Yipf4, Protein YIPF4 in Mus musculus

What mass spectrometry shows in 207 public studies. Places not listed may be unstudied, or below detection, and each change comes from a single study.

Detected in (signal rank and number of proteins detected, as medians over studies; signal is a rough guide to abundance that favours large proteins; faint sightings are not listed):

* mini-oocytes: no. 1100 of 6000 (1 study)
* hepatoma cells: no. 1700 of 8600 (1 study)
* intestinal epithelial cells: no. 1600 of 7300 (1 study)
* MIN6 cells: no. 1800 of 8300 (1 study)
* pancreatic islets: no. 1800 of 7200 (4 studies, 1400 to 3000)
* Paneth cells (Mus musculus with Salmonella enterica): no. 1500 of 4600 (1 study)
* pancreas: no. 2100 of 7400 (2 studies, 1900 to 2200)
* Paneth cells: no. 1700 of 4600 (1 study)
* C2C12 cells: no. 2000 of 6100 (2 studies, 1700 to 2300)
* C2C12 myotubes: no. 1900 of 5400 (2 studies, 1900 to 2000)
* nucleus pulposus: no. 1800 of 4300 (1 study)
* pancreatic cancer cells: no. 2300 of 7100 (1 study)
* macrophages: no. 2100 of 5500 (2 studies, 1500 to 2600)
* tenocytes: no. 2200 of 6200 (1 study)
* cortex: no. 2300 of 6700 (1 study)
* astrocytes: no. 2400 of 6800 (2 studies, 2100 to 2600)
* large intestine: no. 2500 of 7300 (1 study)
* neural progenitor cells: no. 2300 of 6300 (1 study)
* gonadal adipose tissue: no. 2400 of 6400 (1 study)
* brain endothelial cells: no. 2300 of 6400 (2 studies, 2300 to 2400)
* Neuro-2a cells: no. 2500 of 7200 (2 studies, 2200 to 2800)
* stomach: no. 2600 of 7700 (3 studies, 2500 to 3100)
* J774A.1 cells: no. 2300 of 5900 (1 study)
* small intestine epithelium: no. 2100 of 4900 (1 study)
* RAW264.7 cells: no. 2300 of 5700 (2 studies, 2100 to 2600)
* prostate: no. 1700 of 3100 (2 studies, 1600 to 1800)
* hippocampal neurons: no. 2600 of 7300 (2 studies, 2600 to 2700)
* thoracic aorta: no. 2800 of 7900 (1 study)
* colon: no. 2900 of 8200 (4 studies, 1900 to 3300)
* kidney tubules: no. 2500 of 6100 (2 studies)
* proximal colon: no. 2500 of 5900 (1 study)
* gonadal white adipocytes: no. 2800 of 7600 (1 study)
* submandibular gland: no. 2000 of 3900 (1 study)
* spinal cord macrophages: no. 3000 of 8400 (1 study)
* embryonic fibroblasts: no. 2700 of 6800 (11 studies, middle half 2600 to 3800)
* microglia: no. 2700 of 6700 (6 studies, 1600 to 4300)
* sublingual gland: no. 2100 of 3900 (1 study)
* dorsal root ganglion: no. 3000 of 7900 (3 studies, 2600 to 4100)
* adipose tissue: no. 2700 of 6500 (1 study)
* cultured microglia: no. 2800 of 7000 (1 study)
* IMG microglial cells: no. 3100 of 7700 (2 studies, 2600 to 3500)
* subcutaneous white adipose tissue: no. 2700 of 6100 (3 studies, 2600 to 4500)
* natural killer cells: no. 2400 of 4600 (2 studies, 2000 to 2700)
* colon (Mus musculus with Citrobacter rodentium): no. 2500 of 4700 (1 study)
* spleen: no. 3300 of 8200 (6 studies, 2400 to 5700)
* distal colon: no. 2900 of 6000 (1 study)
* lung: no. 3400 of 8200 (6 studies, 3100 to 4600)
* naive CD4+ T cells: no. 2500 of 4500 (1 study)
* alveolar macrophages: no. 2400 of 4000 (1 study)
* GT1-7 cells: no. 2500 of 4200 (1 study)
* embryonic cerebral cortex: no. 3000 of 6200 (2 studies, 2900 to 3100)
* immortalized bone marrow-derived macrophages: no. 3000 of 6300 (1 study)
* bone marrow-derived macrophages: no. 3000 of 6300 (6 studies, 2100 to 4700)
* muscle stem cells: no. 3000 of 5900 (2 studies, 2400 to 3500)
* B cells: no. 2300 of 3400 (1 study)
* primary myoblasts: no. 2800 of 5000 (2 studies, 2800 to 2900)
* sperm: no. 2600 of 4200 (3 studies, 1600 to 3000)
* calvarial osteoblasts: no. 2800 of 4800 (1 study)
* Hepa 1-6 cells: no. 3600 of 7800 (1 study)
* ileum: no. 3200 of 6100 (1 study)
* immortalized macrophages: no. 2900 of 4900 (1 study)
* mIMCD3 cells: no. 3000 of 5400 (1 study)
* primary neurons: no. 3900 of 9200 (1 study)
* aorta: no. 2700 of 4200 (2 studies, 2300 to 3100)
* blastocyst: no. 3000 of 5200 (2 studies, 2500 to 3500)
* fibroblasts: no. 3300 of 6400 (2 studies, 3300 to 3400)
* brown adipose tissue: no. 3300 of 6000 (4 studies, 2600 to 4100)
* hepatocytes: no. 3500 of 7100 (2 studies, 1800 to 5200)
* γδT17 cells: no. 3300 of 6100 (1 study)
* skeletal muscle: no. 3700 of 7500 (2 studies, 3400 to 4000)
* intestine: no. 3700 of 7800 (2 studies, 3700 to 3800)
* subcutaneous adipose tissue: no. 4000 of 8700 (1 study)
* cerebral cortex: no. 3600 of 7100 (2 studies, 2400 to 4800)
* mast cells: no. 3500 of 6600 (1 study)
* liver: no. 3400 of 6300 (24 studies, middle half 3000 to 3700)
* CD4+ T cells: no. 3700 of 7400 (2 studies)
* BMA3.1A7 cells: no. 3200 of 5500 (1 study)
* kidney: no. 3600 of 7000 (8 studies, middle half 3300 to 4100)
* colon epithelium (Mus musculus with Citrobacter rodentium): no. 3500 of 6300 (1 study)
* cortical neurons: no. 3400 of 5800 (2 studies, 3000 to 3700)
* cancer-associated fibroblasts: no. 3300 of 5500 (1 study)
* BV-2 cells: no. 3700 of 7100 (2 studies, 3400 to 4100)
* glomerulus: no. 3800 of 7200 (2 studies, 3600 to 3900)
* cerebellum: no. 3700 of 7000 (2 studies, 2500 to 4900)
* testis: no. 4100 of 8500 (2 studies, 3000 to 5200)
* retina: no. 3800 of 6900 (2 studies, 3600 to 3900)
* embryonic stem cells: no. 3700 of 6800 (3 studies, 2400 to 4000)
* glomeruli: no. 4500 of 9700 (1 study)
* sciatic nerve: no. 3800 of 7100 (2 studies, 3300 to 4400)
* visceral adipose tissue: no. 4300 of 8700 (1 study)
* MEF cells: no. 3300 of 5100 (1 study)
* CD8+ T cells: no. 3900 of 7100 (7 studies, 2700 to 4900)
* skin fibroblasts: no. 3400 of 5400 (1 study)
* neocortex: no. 3300 of 5100 (1 study)
* cardiac outflow tract: no. 3700 of 6200 (1 study)
* activated B cells: no. 4100 of 7800 (2 studies, 3600 to 4700)
* heart: no. 3600 of 6000 (2 studies, 3400 to 3900)
* hypothalamus: no. 3900 of 6700 (2 studies, 3100 to 4600)
* cardiomyocytes: no. 3600 of 5500 (1 study)
* round spermatids: no. 4000 of 7000 (1 study)
* cytotoxic T cells: no. 4100 of 6800 (3 studies, 3300 to 4300)
* leukemia stem cells: no. 3900 of 6100 (2 studies, 2500 to 5300)
* T cells: no. 4300 of 7400 (1 study)
* ovary: no. 4200 of 6900 (2 studies, 4100 to 4300)
* lymph node T cells: no. 4300 of 7000 (1 study)
* femur: no. 4100 of 6200 (1 study)
* Ba/F3 cells: no. 3900 of 5700 (1 study)
* brain: no. 4600 of 7800 (3 studies, 4400 to 5000)
* lung fibroblasts: no. 4400 of 7100 (1 study)
* small intestine: no. 4400 of 6900 (1 study)
* MutuDC cells: no. 4300 of 6400 (1 study)
* somites: no. 4800 of 7500 (1 study)
* colon epithelial cells: no. 4600 of 6800 (3 studies, 1700 to 5300)
* spermatocytes: no. 4700 of 7000 (1 study)
* NIH-3T3 cells: no. 4700 of 6800 (1 study)
* forebrain: no. 5000 of 7600 (1 study)
* embryo head: no. 5000 of 7400 (1 study)
* anterior presomitic mesoderm: no. 5200 of 7500 (1 study)
* thymus: no. 5500 of 8000 (1 study)

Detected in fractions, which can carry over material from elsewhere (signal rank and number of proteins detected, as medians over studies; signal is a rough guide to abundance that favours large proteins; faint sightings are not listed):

* small intestinal epithelial cells, membranes: no. 920 of 6400 (1 study)
* bone marrow, membranes: no. 1800 of 8500 (1 study)

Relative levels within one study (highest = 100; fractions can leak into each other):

* late 1-cell embryo 100, 4-cell embryo 94, morula 86, 8-cell embryo 63, down to late 2-cell embryo 38
* dorsal root ganglion 100, paw skin 42, dorsal spinal cord 35, sciatic nerve 18
* fractions of neural stem cells: nucleus 100, whole 55, cytosol 23
* fractions of 4T1 cells: 2800 g pellet 100, small extracellular vesicles 35, large extracellular vesicles 28, motile vesicles 6

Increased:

* Compound 27 Elovl1 inhibitor (5 days) vs vehicle, in cytoplasmic fraction of bone marrow cells from INR leukemic mice co-cultured with bone marrow endothelial cells: 1.6-fold (n=3)
* wild-type C. rodentium-attached cells (6 dpi) vs uninfected, in EpCAM+ colonic epithelial cells sorted from distal colon of C57BL/6 mice: 1.4-fold (n=3)
* CRM12 C. rodentium-attached cells (6 dpi) vs uninfected, in EpCAM+ colonic epithelial cells sorted from distal colon of C57BL/6 mice: 1.5-fold (n=3)
* CYLD-deficient vs wild-type, day 3 of reprogramming, in mouse embryonic fibroblasts and early iPSC colonies during reprogramming with Yamanaka factors: 2.3-fold (n=3)
* Ctu1 knockout vs control, both with 50 nM rapamycin, in mouse EPP2 pancreatic cancer cells with doxycycline-induced Cas9: 1.5-fold (n=5)
* Elp3 knockout vs control, both with 50 nM rapamycin, in mouse EPP2 pancreatic cancer cells with doxycycline-induced Cas9: 1.8-fold (n=5)
* 50 nM rapamycin (40 h) vs DMSO in Ctu1 knockout cells, in mouse EPP2 pancreatic cancer cells with doxycycline-induced Cas9: 1.6-fold (n=5)
* 50 nM rapamycin (40 h) vs DMSO in Elp3 knockout cells, in mouse EPP2 pancreatic cancer cells with doxycycline-induced Cas9: 1.8-fold (n=5)
* hepatocyte-specific Atg7 knockout vs control, in cytoplasmic fraction of livers from 3-month-old C57BL/6 mice: 3.8-fold
* hepatocyte Atg7 knockout with p62 S351A vs control, in cytoplasmic fraction of livers from 3-month-old C57BL/6 mice: 2.7-fold
* hepatocyte Atg7 knockout with p62 T352A vs control, in cytoplasmic fraction of livers from 3-month-old C57BL/6 mice: 1.9-fold
* IgE, IL-4 and IL-33 vs untreated, in cultured primary mouse mast cells: 1.8-fold (n=4)
* beta-cell Atg7 knockout vs littermate control, in islets of Langerhans from young adult mice: 2.9-fold (n=3)
* Pkp2 conditional knockout vs control, in right ventricle of mice: 1.4-fold (n=5)

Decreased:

* FOXO inhibitor vs none, both under mTOR inhibitor for 5 days, in single pre-implantation mouse embryos: 1.6-fold (n=4)
* p62 T352A knock-in vs p62 wild type, both with hepatocyte Atg7 knockout, in cytoplasmic fraction of livers from 3-month-old C57BL/6 mice: 2.1-fold
* low arginine vs normal arginine medium, both with DMSO, in mouse MBEC4 brain microvascular endothelial cells: 1.6-fold (n=3)
* low arginine vs normal arginine medium, both with GCN2iB, in mouse MBEC4 brain microvascular endothelial cells: 1.8-fold (n=3)
* postnatal day 21 vs day 15, in oocytes isolated from mouse ovaries: 1.7-fold (n=6)

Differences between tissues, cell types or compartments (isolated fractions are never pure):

* MoVes vs small EVs, in extracellular vesicles from mouse 4T1 breast cancer cells: 4.8-fold lower (n=3)
* MoVes vs large EVs, in extracellular vesicles from mouse 4T1 breast cancer cells: 5-fold lower (n=3)
* isolated brain endothelial cells vs full brain tissue, in Mus musculus: quantified only in Brain endothelial cells (n=4)
* dorsal spinal cord vs dorsal root ganglia, in Mus musculus: 2.8-fold lower (n=6)
* Lgr5-high cells vs Lgr5-low cells, in Mus musculus: 1.5-fold lower (n=12)
* nucleus vs whole cell input, in mouse neural stem cells: 1.8-fold higher (n=4)
* nucleus vs cytosol, in mouse neural stem cells: 4.3-fold higher (n=4)

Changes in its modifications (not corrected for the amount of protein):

* S44 phosphorylation (Q8C407): human ULK1 re-expression vs vector control, both starved in HBSS, in ULK1/ULK2 double knockout mouse embryonic fibroblasts: 11-fold higher (n=5)